## Vap33 (LD30122p), Drosophila melanogaster

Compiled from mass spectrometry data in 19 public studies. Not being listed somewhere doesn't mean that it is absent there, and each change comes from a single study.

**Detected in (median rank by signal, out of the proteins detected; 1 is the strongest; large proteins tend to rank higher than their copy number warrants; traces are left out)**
* prepupa [rank 330 of 6900 (1 study)]
* head [rank 410 of 5300 (3 studies, 390 to 530)]
* testis [rank 620 of 5700 (1 study)]
* flight muscle [rank 440 of 2200 (1 study)]
* trachea [rank 270 of 700 (1 study)]
* embryo [rank 420 of 1600 (1 study)]
* larva [rank 950 of 5100 (2 studies, 440 to 1500)]
* whole body [rank 940 of 4300 (2 studies, 710 to 1200)]
* midgut [rank 780 of 1900 (2 studies, 620 to 940)]

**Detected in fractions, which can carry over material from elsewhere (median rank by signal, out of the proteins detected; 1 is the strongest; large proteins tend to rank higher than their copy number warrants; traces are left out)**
* Kc167 cells, nucleus [rank 130 of 3600 (1 study)]
* brain, mitochondria [rank 430 of 2000 (1 study)]

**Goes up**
* P. entomophila infection (6 h) vs uninfected, in dissected guts of adult male Drosophila melanogaster: 1.6x (n=5)
* P. entomophila infection (16 h) vs uninfected, in dissected guts of adult male Drosophila melanogaster: 1.9x (n=5)
* P. entomophila infection (16 h) vs uninfected, in dissected guts of adult female Drosophila melanogaster: 2.8x (n=5)
* salm knockdown vs wild type, in indirect flight muscles of adult Drosophila melanogaster: 2.2x (n=2)

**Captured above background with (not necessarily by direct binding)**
* cytosolic V5-TurboID vs lacZ without TurboID, in NeutrAvidin pull-downs of biotinylated proteins from fat body of Drosophila melanogaster larvae 6 h after wing imaginal disc ablation: 12x (n=3)
* Golgi Mgat2-TurboID vs lacZ without TurboID, in NeutrAvidin pull-downs of biotinylated proteins from fat body of Drosophila melanogaster larvae 0 h after wing imaginal disc ablation: 2.2x (n=3)
* cytosolic V5-TurboID vs lacZ without TurboID, in NeutrAvidin pull-downs of biotinylated proteins from fat body of Drosophila melanogaster larvae 0 h after wing imaginal disc ablation: 21x (n=3)
* Golgi Mgat2-TurboID vs lacZ without TurboID, in NeutrAvidin pull-downs of biotinylated proteins from fat body of non-ablated Drosophila melanogaster larvae, sampled at the 0 h time point: 2.9x (n=3)
* cytosolic V5-TurboID vs lacZ without TurboID, in NeutrAvidin pull-downs of biotinylated proteins from fat body of non-ablated Drosophila melanogaster larvae, sampled at the 0 h time point: 72x (n=3)
* Shu-FLAG pull-down vs luciferase-FLAG pull-down, in anti-FLAG pull-downs from Drosophila melanogaster OSCs expressing Shu-FLAG vs anti-FLAG pull-downs from Drosophila melanogaster OSCs expressing luciferase-FLAG: 52x (n=3)
* dSTING-MiniTurbo pull-down vs EGFP control, in streptavidin pull-downs of biotinylated proteins from Drosophila S2 cells: 7.5x (n=6)
* Cmb:GFP with GFP nanobody-TurboID vs flies without Cmb:GFP, in streptavidin pull-downs from testes lysates of Drosophila expressing GFP nanobody-TurboID: 2.1x (n=3)

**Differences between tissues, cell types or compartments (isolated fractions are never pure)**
* jump muscle vs flight muscle, in Drosophila melanogaster: 2.3x higher (n=2)